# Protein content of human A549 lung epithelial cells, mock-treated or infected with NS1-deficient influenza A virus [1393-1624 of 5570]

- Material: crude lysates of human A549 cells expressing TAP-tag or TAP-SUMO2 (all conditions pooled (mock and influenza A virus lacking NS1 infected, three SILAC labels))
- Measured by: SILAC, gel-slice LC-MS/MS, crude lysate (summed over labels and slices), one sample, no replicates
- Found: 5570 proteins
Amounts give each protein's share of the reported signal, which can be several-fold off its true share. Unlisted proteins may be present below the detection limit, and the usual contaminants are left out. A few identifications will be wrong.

- VIRMA (Protein virilizer homolog) [Q69YN4] | 64 ppm
- GPD2 (Glycerol-3-phosphate dehydrogenase, mitochondrial) [P43304] | 64 ppm
- SNX12 (Sorting nexin-12) [Q9UMY4] | 64 ppm
- AKR7A2 (Aflatoxin B1 aldehyde reductase member 2) [O43488] | 64 ppm
- PPP5C (Serine/threonine-protein phosphatase 5) [P53041] | 64 ppm
- CAMK2D (Calcium/calmodulin-dependent protein kinase type II subunit delta) [Q13557] | 63 ppm
- CSTF3 (Cleavage stimulation factor subunit 3) [Q12996] | 63 ppm
- HEXB (Beta-hexosaminidase subunit beta) [P07686] | 63 ppm
- HNRNPH2 (Heterogeneous nuclear ribonucleoprotein H2) [P55795] | 63 ppm
- LAMB1 (Laminin subunit beta-1) [P07942] | 63 ppm
- COASY (Bifunctional coenzyme A synthase) [Q13057] | 63 ppm
- PCBD1 (Pterin-4-alpha-carbinolamine dehydratase) [P61457] | 63 ppm
- TUBG1/TUBG2 (Tubulin gamma-1 chain) [P23258] | 63 ppm
- BAG6 (Large proline-rich protein BAG6) [P46379] | 63 ppm
- CPSF6 (Cleavage and polyadenylation specificity factor subunit 6) [Q16630] | 63 ppm
- CERS2 (Ceramide synthase 2) [Q96G23] | 63 ppm
- ABHD10 (Palmitoyl-protein thioesterase ABHD10, mitochondrial) [Q9NUJ1] | 63 ppm
- RRS1 (Ribosome biogenesis regulatory protein homolog) [Q15050] | 63 ppm
- HDAC1 (Histone deacetylase 1) [Q13547] | 63 ppm
- MID1 (E3 ubiquitin-protein ligase Midline-1) [O15344] | 63 ppm
- RFC4 (Replication factor C subunit 4) [P35249] | 63 ppm
- TSNAX (Translin-associated protein X) [Q99598] | 63 ppm
- ACTL6A (Actin-like protein 6A) [O96019] | 63 ppm
- BOLA2 (BolA-like protein 2) [Q9H3K6] | 63 ppm
- CPPED1 (Serine/threonine-protein phosphatase CPPED1) [Q9BRF8] | 63 ppm
- SSR4 (Translocon-associated protein subunit delta) [P51571] | 62 ppm
- CLPX (ATP-dependent clpX-like chaperone, mitochondrial) [O76031] | 62 ppm
- EXOSC10 (Exosome complex component 10) [Q01780] | 62 ppm
- QDPR (Dihydropteridine reductase) [P09417] | 62 ppm
- H1-10 (Histone H1.10) [Q92522] | 62 ppm
- ZNF207 (BUB3-interacting and GLEBS motif-containing protein ZNF207) [O43670] | 62 ppm
- MMS19 (MMS19 nucleotide excision repair protein homolog) [Q96T76] | 62 ppm
- MOGS (Mannosyl-oligosaccharide glucosidase) [Q13724] | 61 ppm
- AIP (AH receptor-interacting protein) [O00170] | 61 ppm
- AGK (Acylglycerol kinase, mitochondrial) [Q53H12] | 61 ppm
- CSNK2A2 (Casein kinase II subunit alpha') [P19784] | 61 ppm
- PNPO (Pyridoxine-5'-phosphate oxidase) [Q9NVS9] | 61 ppm
- PPP6R3 (Serine/threonine-protein phosphatase 6 regulatory subunit 3) [Q5H9R7] | 61 ppm
- PYCR1 (Pyrroline-5-carboxylate reductase 1, mitochondrial) [P32322] | 61 ppm
- DUSP3 (Dual specificity protein phosphatase 3) [P51452] | 61 ppm
- ATP6V1E1 (V-type proton ATPase subunit E 1) [P36543] | 61 ppm
- GBA1 (Lysosomal acid glucosylceramidase) [P04062] | 61 ppm
- HSD17B11 (Estradiol 17-beta-dehydrogenase 11) [Q8NBQ5] | 61 ppm
- TACO1 (Translational activator of cytochrome c oxidase 1) [Q9BSH4] | 61 ppm
- MRPL46 (Large ribosomal subunit protein mL46) [Q9H2W6] | 61 ppm
- TEX10 (Testis-expressed protein 10) [Q9NXF1] | 60 ppm
- BANF1 (Barrier-to-autointegration factor) [O75531] | 60 ppm
- TOMM22 (Mitochondrial import receptor subunit TOM22 homolog) [Q9NS69] | 60 ppm
- LXN (Latexin) [Q9BS40] | 60 ppm
- NAA25 (N-alpha-acetyltransferase 25, NatB auxiliary subunit) [Q14CX7] | 60 ppm
- CRIP2 (Cysteine-rich protein 2) [P52943] | 60 ppm
- BIRC6 (Dual E2 ubiquitin-conjugating enzyme/E3 ubiquitin-protein ligase BIRC6) [Q9NR09] | 60 ppm
- WDR36 (WD repeat-containing protein 36) [Q8NI36] | 60 ppm
- IDI1 (Isopentenyl-diphosphate Delta-isomerase 1) [Q13907] | 60 ppm
- PTPN1 (Tyrosine-protein phosphatase non-receptor type 1) [P18031] | 60 ppm
- PRKAR1A (cAMP-dependent protein kinase type I-alpha regulatory subunit) [P10644] | 60 ppm
- GMFB (Glia maturation factor beta) [P60983] | 60 ppm
- WDR82 (WD repeat-containing protein 82) [Q6UXN9] | 60 ppm
- CORO1B (Coronin-1B) [Q9BR76] | 60 ppm
- PPP1R12A (Protein phosphatase 1 regulatory subunit 12A) [O14974] | 60 ppm
- DUT (Deoxyuridine 5'-triphosphate nucleotidohydrolase, mitochondrial) [P33316] | 60 ppm
- RPRD1B (Regulation of nuclear pre-mRNA domain-containing protein 1B) [Q9NQG5] | 60 ppm
- PAPSS2 (Bifunctional 3'-phosphoadenosine 5'-phosphosulfate synthase 2) [O95340] | 60 ppm
- ECI1 (Enoyl-CoA delta isomerase 1, mitochondrial) [P42126] | 60 ppm
- NIPSNAP1 (Protein NipSnap homolog 1) [Q9BPW8] | 60 ppm
- SIPA1L3 (Signal-induced proliferation-associated 1-like protein 3) [O60292] | 60 ppm
- MRPS23 (Small ribosomal subunit protein mS23) [Q9Y3D9] | 59 ppm
- WDR12 (Ribosome biogenesis protein WDR12) [Q9GZL7] | 59 ppm
- TK1 (Thymidine kinase, cytosolic) [P04183] | 59 ppm
- GNPNAT1 (Glucosamine 6-phosphate N-acetyltransferase) [Q96EK6] | 59 ppm
- MYDGF (Myeloid-derived growth factor) [Q969H8] | 59 ppm
- TIPRL (TIP41-like protein) [O75663] | 59 ppm
- STT3B (Dolichyl-diphosphooligosaccharide--protein glycosyltransferase subunit STT3B) [Q8TCJ2] | 59 ppm
- RO60 (RNA-binding protein RO60) [P10155] | 59 ppm
- EBF2 (Transcription factor COE2) [Q9HAK2] | 59 ppm
- SULT1A4/SULT1A3 (Sulfotransferase 1A4) [P0DMN0] | 59 ppm
- HKDC1 (Hexokinase HKDC1) [Q2TB90] | 59 ppm
- FKBP10 (Peptidyl-prolyl cis-trans isomerase FKBP10) [Q96AY3] | 59 ppm
- SEH1L (Nucleoporin SEH1) [Q96EE3] | 59 ppm
- PATJ (InaD-like protein) [Q8NI35] | 58 ppm
- WDR62 (WD repeat-containing protein 62) [O43379] | 58 ppm
- OGT (UDP-N-acetylglucosamine--peptide N-acetylglucosaminyltransferase 110 kDa subunit) [O15294] | 58 ppm
- PPP1R14B (Protein phosphatase 1 regulatory subunit 14B) [Q96C90] | 58 ppm
- PREP (Prolyl endopeptidase) [P48147] | 58 ppm
- AHCYL1/AHCYL2 (S-adenosylhomocysteine hydrolase-like protein 1) [O43865] | 58 ppm
- EXOSC3 (Exosome complex component RRP40) [Q9NQT5] | 58 ppm
- VTA1 (Vacuolar protein sorting-associated protein VTA1 homolog) [Q9NP79] | 58 ppm
- TRIM47 (E3 ubiquitin-protein ligase TRIM47) [Q96LD4] | 58 ppm
- DLAT (Dihydrolipoyllysine-residue acetyltransferase component of pyruvate dehydrogenase complex, mitochondrial) [P10515] | 58 ppm
- IQGAP2 (Ras GTPase-activating-like protein IQGAP2) [Q13576] | 58 ppm
- SNX6 (Sorting nexin-6) [Q9UNH7] | 58 ppm
- USP10 (Ubiquitin carboxyl-terminal hydrolase 10) [Q14694] | 58 ppm
- STT3A (Dolichyl-diphosphooligosaccharide--protein glycosyltransferase subunit STT3A) [P46977] | 58 ppm
- PTGES2 (Prostaglandin E synthase 2) [Q9H7Z7] | 57 ppm
- EBNA1BP2 (Probable rRNA-processing protein EBP2) [Q99848] | 57 ppm
- RAE1 (mRNA export factor RAE1) [P78406] | 57 ppm
- CYP1B1 (Cytochrome P450 1B1) [Q16678] | 57 ppm
- OSBP (Oxysterol-binding protein 1) [P22059] | 57 ppm
- NSDHL (Sterol-4-alpha-carboxylate 3-dehydrogenase, decarboxylating) [Q15738] | 57 ppm
- SCFD1 (Sec1 family domain-containing protein 1) [Q8WVM8] | 57 ppm
- CALD1 (Caldesmon) [Q05682] | 57 ppm
- RRAS (Ras-related protein R-Ras) [P10301] | 57 ppm
- MON2 (Protein MON2 homolog) [Q7Z3U7] | 57 ppm
- G3BP2 (Ras GTPase-activating protein-binding protein 2) [Q9UN86] | 57 ppm
- WDR77 (Methylosome protein WDR77) [Q9BQA1] | 57 ppm
- PBDC1 (Protein PBDC1) [Q9BVG4] | 57 ppm
- LRBA (Lipopolysaccharide-responsive and beige-like anchor protein) [P50851] | 57 ppm
- TICAM2/TMED7 (TIR domain-containing adapter molecule 2) [Q86XR7] | 57 ppm
- SNW1 (SNW domain-containing protein 1) [Q13573] | 57 ppm
- SCAMP3 (Secretory carrier-associated membrane protein 3) [O14828] | 57 ppm
- CNBP (CCHC-type zinc finger nucleic acid binding protein) [P62633] | 57 ppm
- HMGCS1 (Hydroxymethylglutaryl-CoA synthase, cytoplasmic) [Q01581] | 57 ppm
- OGA (Protein O-GlcNAcase) [O60502] | 57 ppm
- CBR3 (Carbonyl reductase [NADPH] 3) [O75828] | 57 ppm
- HTT (Huntingtin) [P42858] | 57 ppm
- NAA50 (N-alpha-acetyltransferase 50) [Q9GZZ1] | 57 ppm
- TP53BP1 (TP53-binding protein 1) [Q12888] | 57 ppm
- PDS5B (Sister chromatid cohesion protein PDS5 homolog B) [Q9NTI5] | 56 ppm
- BSG (Basigin) [P35613] | 56 ppm
- DIS3 (Exosome complex exonuclease RRP44) [Q9Y2L1] | 56 ppm
- BCAR1 (Breast cancer anti-estrogen resistance protein 1) [P56945] | 56 ppm
- HDAC2 (Histone deacetylase 2) [Q92769] | 56 ppm
- MOB1A/MOB1B (MOB kinase activator 1A) [Q9H8S9] | 56 ppm
- GFUS (GDP-L-fucose synthase) [Q13630] | 56 ppm
- PCM1 (Pericentriolar material 1 protein) [Q15154] | 56 ppm
- NUDCD1 (NudC domain-containing protein 1) [Q96RS6] | 56 ppm
- CSTF2 (Cleavage stimulation factor subunit 2) [P33240] | 56 ppm
- MRPS22 (Small ribosomal subunit protein mS22) [P82650] | 56 ppm
- PRKCA (Protein kinase C alpha type) [P17252] | 56 ppm
- TFAM (Transcription factor A, mitochondrial) [Q00059] | 56 ppm
- BCAT2 (Branched-chain-amino-acid aminotransferase, mitochondrial) [O15382] | 56 ppm
- AASDHPPT (L-aminoadipate-semialdehyde dehydrogenase-phosphopantetheinyl transferase) [Q9NRN7] | 56 ppm
- IQGAP3 (Ras GTPase-activating-like protein IQGAP3) [Q86VI3] | 56 ppm
- FXR2 (RNA-binding protein FXR2) [P51116] | 56 ppm
- TIGAR (Fructose-2,6-bisphosphatase TIGAR) [Q9NQ88] | 56 ppm
- RPF2 (Ribosome production factor 2 homolog) [Q9H7B2] | 56 ppm
- CES1 (Liver carboxylesterase 1) [P23141] | 56 ppm
- GALNT2 (Polypeptide N-acetylgalactosaminyltransferase 2) [Q10471] | 55 ppm
- NOL11 (Nucleolar protein 11) [Q9H8H0] | 55 ppm
- PSPC1 (Paraspeckle component 1) [Q8WXF1] | 55 ppm
- CPNE1 (Copine-1) [Q99829] | 55 ppm
- MRPS34 (Small ribosomal subunit protein mS34) [P82930] | 55 ppm
- CEMIP2 (Cell surface hyaluronidase CEMIP2) [Q9UHN6] | 55 ppm
- MRPL44 (Large ribosomal subunit protein mL44) [Q9H9J2] | 55 ppm
- REXO2 (Oligoribonuclease, mitochondrial) [Q9Y3B8] | 55 ppm
- HIBADH (3-hydroxyisobutyrate dehydrogenase, mitochondrial) [P31937] | 55 ppm
- RTN3 (Reticulon-3) [O95197] | 55 ppm
- UFL1 (E3 UFM1-protein ligase 1) [O94874] | 55 ppm
- SLC25A1 (Tricarboxylate transport protein, mitochondrial) [P53007] | 55 ppm
- ECHDC1 (Ethylmalonyl-CoA decarboxylase) [Q9NTX5] | 55 ppm
- HERC4 (Probable E3 ubiquitin-protein ligase HERC4) [Q5GLZ8] | 55 ppm
- DYNLL2 (Dynein light chain 2, cytoplasmic) [Q96FJ2] | 55 ppm
- MARCKS (Myristoylated alanine-rich C-kinase substrate) [P29966] | 55 ppm
- CDK12 (Cyclin-dependent kinase 12) [Q9NYV4] | 54 ppm
- CD2AP (CD2-associated protein) [Q9Y5K6] | 54 ppm
- DDT/DDTL (D-dopachrome decarboxylase) [P30046] | 54 ppm
- LRPAP1 (Alpha-2-macroglobulin receptor-associated protein) [P30533] | 54 ppm
- NPC1 (NPC intracellular cholesterol transporter 1) [O15118] | 54 ppm
- EMG1 (Ribosomal RNA small subunit methyltransferase NEP1) [Q92979] | 54 ppm
- NUP62 (Nuclear pore glycoprotein p62) [P37198] | 54 ppm
- YLPM1 (YLP motif-containing protein 1) [P49750] | 54 ppm
- PYCR3 (Pyrroline-5-carboxylate reductase 3) [Q53H96] | 54 ppm
- RBBP9 (Serine hydrolase RBBP9) [O75884] | 54 ppm
- DHFR (Dihydrofolate reductase) [P00374] | 54 ppm
- SHTN1 (Shootin-1) [A0MZ66] | 53 ppm
- ACOX1 (Peroxisomal acyl-coenzyme A oxidase 1) [Q15067] | 53 ppm
- ITGA6 (Integrin alpha-6) [P23229] | 53 ppm
- PAK2 (Serine/threonine-protein kinase PAK 2) [Q13177] | 53 ppm
- RPL7L1 (Ribosomal protein uL30-like) [Q6DKI1] | 53 ppm
- POFUT1 (GDP-fucose protein O-fucosyltransferase 1) [Q9H488] | 53 ppm
- MAVS (Mitochondrial antiviral-signaling protein) [Q7Z434] | 53 ppm
- PALLD (Palladin) [Q8WX93] | 53 ppm
- UCHL5 (Ubiquitin carboxyl-terminal hydrolase isozyme L5) [Q9Y5K5] | 53 ppm
- SUCLA2 (Succinate--CoA ligase [ADP-forming] subunit beta, mitochondrial) [Q9P2R7] | 53 ppm
- RPS29 (Small ribosomal subunit protein uS14) [P62273] | 53 ppm
- KIF11 (Kinesin-like protein KIF11) [P52732] | 53 ppm
- PRPF3 (U4/U6 small nuclear ribonucleoprotein Prp3) [O43395] | 53 ppm
- GPRC5A (Retinoic acid-induced protein 3) [Q8NFJ5] | 53 ppm
- POLR1C (DNA-directed RNA polymerases I and III subunit RPAC1) [O15160] | 52 ppm
- CPT1A (Carnitine O-palmitoyltransferase 1, liver isoform) [P50416] | 52 ppm
- PES1 (Pescadillo homolog) [O00541] | 52 ppm
- SYNM (Synemin) [O15061] | 52 ppm
- TOMM34 (Mitochondrial import receptor subunit TOM34) [Q15785] | 52 ppm
- CLINT1 (Clathrin interactor 1) [Q14677] | 52 ppm
- POP1 (Ribonucleases P/MRP protein subunit POP1) [Q99575] | 52 ppm
- ADRM1 (Proteasomal ubiquitin receptor ADRM1) [Q16186] | 52 ppm
- URB1 (Nucleolar pre-ribosomal-associated protein 1) [O60287] | 52 ppm
- PPP4C (Serine/threonine-protein phosphatase 4 catalytic subunit) [P60510] | 52 ppm
- PUS7 (Pseudouridylate synthase 7 homolog) [Q96PZ0] | 52 ppm
- CEP164 (Centrosomal protein of 164 kDa) [Q9UPV0] | 52 ppm
- NDUFB9 (NADH dehydrogenase [ubiquinone] 1 beta subcomplex subunit 9) [Q9Y6M9] | 52 ppm
- SH3BP4 (SH3 domain-binding protein 4) [Q9P0V3] | 52 ppm
- FKBP1A (Peptidyl-prolyl cis-trans isomerase FKBP1A) [P62942] | 52 ppm
- MTX2 (Metaxin-2) [O75431] | 52 ppm
- SNX3 (Sorting nexin-3) [O60493] | 52 ppm
- MTDH (Protein LYRIC) [Q86UE4] | 52 ppm
- BLMH (Bleomycin hydrolase) [Q13867] | 51 ppm
- RAB13 (Ras-related protein Rab-13) [P51153] | 51 ppm
- MRPS7 (Small ribosomal subunit protein uS7m) [Q9Y2R9] | 51 ppm
- SERPINB9 (Serpin B9) [P50453] | 51 ppm
- UBXN1 (UBX domain-containing protein 1) [Q04323] | 51 ppm
- SKIC2 (Superkiller complex protein 2) [Q15477] | 51 ppm
- MRPL19 (Large ribosomal subunit protein bL19m) [P49406] | 51 ppm
- RRP1B (Ribosomal RNA processing protein 1 homolog B) [Q14684] | 51 ppm
- SYAP1 (Synapse-associated protein 1) [Q96A49] | 51 ppm
- AP3M1 (AP-3 complex subunit mu-1) [Q9Y2T2] | 51 ppm
- PFN2 (Profilin-2) [P35080] | 51 ppm
- NRP1 (Neuropilin-1) [O14786] | 50 ppm
- RSU1 (Ras suppressor protein 1) [Q15404] | 50 ppm
- PFDN5 (Prefoldin subunit 5) [Q99471] | 50 ppm
- CHMP5 (Charged multivesicular body protein 5) [Q9NZZ3] | 50 ppm
- SON (Protein SON) [P18583] | 50 ppm
- TRMT61A (tRNA (adenine(58)-N(1))-methyltransferase catalytic subunit TRMT61A) [Q96FX7] | 50 ppm
- NOP16 (Nucleolar protein 16) [Q9Y3C1] | 50 ppm
- CYCS (Cytochrome c) [P99999] | 50 ppm
- AGFG1 (Arf-GAP domain and FG repeat-containing protein 1) [P52594] | 50 ppm
- SLC25A24 (Mitochondrial adenyl nucleotide antiporter SLC25A24) [Q6NUK1] | 50 ppm
- LAS1L (Ribosomal biogenesis protein LAS1L) [Q9Y4W2] | 50 ppm
- KIF2A (Kinesin-like protein KIF2A) [O00139] | 50 ppm
- TKFC (Triokinase/FMN cyclase) [Q3LXA3] | 50 ppm
- WASHC2C (WASH complex subunit 2C) [Q9Y4E1] | 50 ppm
- RAB35 (Ras-related protein Rab-35) [Q15286] | 50 ppm
- EIF1 (Eukaryotic translation initiation factor 1) [P41567] | 50 ppm
- ABHD12 (Lysophosphatidylserine lipase ABHD12) [Q8N2K0] | 50 ppm
- CHERP (Calcium homeostasis endoplasmic reticulum protein) [Q8IWX8] | 50 ppm
- ZMPSTE24 (CAAX prenyl protease 1 homolog) [O75844] | 50 ppm
- SAFB (Scaffold attachment factor B1) [Q15424] | 50 ppm
- SLTM (SAFB-like transcription modulator) [Q9NWH9] | 49 ppm
- PRPF4 (U4/U6 small nuclear ribonucleoprotein Prp4) [O43172] | 49 ppm
- HECTD1 (E3 ubiquitin-protein ligase HECTD1) [Q9ULT8] | 49 ppm
- GPS1 (COP9 signalosome complex subunit 1) [Q13098] | 49 ppm
- MTPN (Myotrophin) [P58546] | 49 ppm